SPRYD3 – SPRY domain-containing protein 3, Homo sapiens [Q8NCJ5]

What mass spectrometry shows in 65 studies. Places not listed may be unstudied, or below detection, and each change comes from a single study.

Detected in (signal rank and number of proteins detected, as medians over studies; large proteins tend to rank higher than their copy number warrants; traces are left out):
cancer-associated fibroblasts | no. 670 of 6400 (1 study)
cancer cell lines | no. 1000 of 6600 (1 study)
iPSC-derived dopaminergic neurons | no. 2200 of 8800 (1 study)
skin | no. 2000 of 5400 (1 study)
colorectal tumor | no. 2900 of 10000 (1 study)
neutrophils | no. 2700 of 5000 (1 study)
SW620 cells | no. 3400 of 6800 (1 study)
PC-3 cells | no. 3500 of 7200 (2 studies, 2500 to 4500)
SUM159PT cells | no. 3500 of 6400 (1 study)
vertebra bone marrow | no. 3200 of 5400 (1 study)
pelvis bone marrow | no. 3400 of 5500 (1 study)
HaCaT cells | no. 3700 of 6600 (1 study)
SW480 cells | no. 3800 of 6900 (1 study)
peripheral blood mononuclear cells | no. 3800 of 6600 (1 study)
HaCaT cells (Homo sapiens with Human alphaherpesvirus 1) | no. 3900 of 6600 (1 study)
HCT116 cells | no. 3800 of 6000 (3 studies, 2900 to 5500)
skin organoid epidermis | no. 4200 of 7100 (1 study)
THP-1 cells | no. 3900 of 6000 (1 study)
KM12C cells | no. 4200 of 6800 (1 study)
OPM-2 cells | no. 4600 of 8100 (1 study)
MM.1S cells | no. 4500 of 7600 (2 studies, 4300 to 4700)
medulloblastoma | no. 4900 of 8200 (1 study)
colon organoids | no. 4700 of 7500 (1 study)
medulloblastoma tumor | no. 4900 of 8300 (1 study)
LP-1 cells | no. 4900 of 8100 (1 study)
LNCaP cells | no. 4800 of 7700 (2 studies, 3500 to 6100)
Ramos cells | no. 4500 of 6700 (2 studies, 4400 to 4600)
fibroblasts | no. 4700 of 7300 (1 study)
fibroblasts (Homo sapiens with Murine respirovirus) | no. 4700 of 7300 (1 study)
AML cells | no. 4500 of 6600 (1 study)
articular chondrocytes | no. 4700 of 7200 (1 study)
RC-K8 cells | no. 5000 of 7800 (1 study)
A549 cells | no. 5000 of 7500 (1 study)
N/TERT-1 keratinocytes | no. 4800 of 6900 (1 study)
iPSC-derived macrophages | no. 5600 of 9100 (1 study)
melanoma cells | no. 5200 of 7400 (1 study)
SNU-C5 cells | no. 5400 of 8000 (1 study)
prostate cancer cells | no. 6000 of 9600 (1 study)
leukemic stem/progenitor cells | no. 5400 of 7800 (1 study)
SNU-C5 cells (Homo sapiens with Escherichia coli) | no. 6000 of 9100 (1 study)
SW1463 cells | no. 5800 of 8600 (1 study)
MDA-MB-231 cells | no. 6300 of 9500 (2 studies, 6200 to 6400)
iPSC-derived cardiomyocytes | no. 7000 of 11000 (1 study)

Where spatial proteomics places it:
Golgi apparatus, including endosome and lysosome | HCC827 cells, MCF7 cells, NCI-H322 cells, U251 cells
ribosome | SGBS adipocytes, iNeurons

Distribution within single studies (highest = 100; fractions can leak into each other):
SK-BR-3 cells 100, HCC1937 cells 67, HCC70 cells 62, MCF7 cells 59, down to HCC1187 cells 45
HCC1419 cells 100, T47D cells 89, MCF7 cells 64, BT-20 cells 64, down to HCC38 cells 57
SUM185PE cells 100, MDA-MB-231 cells 64, BT-549 cells 62, HCC1937 cells 61, down to HCC2157 cells 47
fractions of MDA-MB-231 cells: small extracellular vesicles 100, motile vesicles 54, blebbisomes 46, large extracellular vesicles 15

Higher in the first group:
MG132 vs DMSO in cysteine-free medium — human HEK293T cells — 2x (n=4)
8 uM Bortezomib (4 h) vs untreated, proliferative cells — human IMR90 lung fibroblasts — 1.6x (n=4)
8 uM Bortezomib (4 h) vs untreated, senescent cells — human IMR90 lung fibroblasts — 1.5x (n=4)
PC3 prostate cancer cells vs benign RWPE-1 cells, both in MEM — human PC3 prostate cancer cells vs human RWPE-1 benign prostate epithelial cells — 1.9x (n=3)
10 µM TCBPA vs DMSO (8 days) — in vitro differentiated human SGBS adipocytes — 1.6x (n=4)
SW620 vs SW480 cells — human SW620 colorectal adenocarcinoma cells vs human SW480 colorectal adenocarcinoma cells — 1.8x (n=3)

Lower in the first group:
22Rv1 prostate cancer cells vs benign RWPE-1 cells, both in MEM — human 22Rv1 prostate cancer cells vs human RWPE-1 benign prostate epithelial cells — 1.5x (n=3)
covalent PIN1 inhibitor CL41 vs DMSO — cultured human cells — 1.5x (n=2)
covalent PIN1 inhibitor CL71 vs DMSO — cultured human cells — 1.3x (n=2)
Sendai virus (8 h) vs uninfected — human fibroblast cells — 1.3x (n=2)
CB039 (24 h) vs DMSO — human HCT-116 colon cancer cells — 1.6x (n=4)
chronic heat stress 39 °C for 4 days vs 37 °C, Hsp90β knockout — human HEK293T cells — 1.5x (n=3)
DMAG-17 (3 days) vs untreated — proliferative early-passage human IMR90 lung fibroblasts — 2.1x (n=3)
iPSC 201B7 vs parental dermal fibroblasts — human induced pluripotent stem cells 201B7 vs human dermal fibroblasts HDF1388 in culture — quantified only in Fibroblasts (n=3)
HSV-1 (MOI 1, 5 days) vs mock infection — human iPSC-derived (KOLF2.1J) neurons differentiated for 21 days — quantified only in mock 5 d (n=3)
E14 (1 µM, 18 h) vs DMSO — human MM.1S multiple myeloma cells — 2.9x (n=4)
H2O2 (60 min) vs untreated — chromatin fraction of human U2OS cells — quantified only in untreated (n=4)

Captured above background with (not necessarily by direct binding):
GFP-USP11(C318S) pull-down vs GFP alone — anti-GFP pull-downs from human 293 cells — quantified only in USP11 C318S (n=3)
3xFLAG-AMBRA1 pull-down vs 3xFLAG alone, both with pevonedistat — anti-FLAG pull-downs from human BT-12 atypical teratoid rhabdoid tumor cells — quantified only in BT12 AMBRA1 inhibitor (n=5)
guanidine-extracted ECM-enriched fraction vs tissue lysis buffer soluble fraction — engineered vascular tissues (fibrin-based 3D hydrogels) from primary human aortic smooth muscle cells, deglycosylated — 5.4x (n=7)
FAME immunoprecipitation vs negative control immunoprecipitation — immunoprecipitates from human HEK293 cells expressing mouse FAME — quantified only in FAME IP (n=6)
K57A-Rlig1 pull-down vs bead control, unstressed cells — pull-downs with recombinant K57A-Rlig1 from lysates of human HEK293 Rlig1-knockout cells vs pull-downs with beads alone from lysates of human HEK293 Rlig1-knockout cells — quantified only in K57A-Rlig1 (n=3)
Strep-tagged ubiquitin pull-down vs empty beads — Strep-Tactin pull-downs from human HEK293T whole cell extract — quantified only in Ub wild type (n=3)
anti-AAK1 IP from wild-type vs AAK1 knockout cells — anti-AAK1 immunoprecipitates from human hTERT RPE1 cells — quantified only in wild-type IP (n=4)
AS25 monobody pull-down vs HA4 Y87A control monobody pull-down — streptavidin pull-downs with biotinylated monobodies from human K562 cell lysate — 3x (n=3)
TurboID-TRIM52 pull-down vs TurboID-EGFP pull-down, both untreated — streptavidin pull-downs of biotinylated proteins from human RKO cells expressing TurboID-TRIM52 vs streptavidin pull-downs of biotinylated proteins from human RKO cells expressing TurboID-EGFP — quantified only in TRIM52 untreated (n=3)

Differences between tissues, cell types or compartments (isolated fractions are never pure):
nucleus vs cytosol, resting cells — Homo sapiens CD4+ T cells — 2.1x lower (n=3)
membrane/organelle fraction vs cytosol, resting cells — Homo sapiens CD4+ T cells — 1.7x lower (n=3)
MoVes vs small EVs — extracellular vesicles from human MDA-MB-231 breast cancer cells — 1.8x lower (n=3)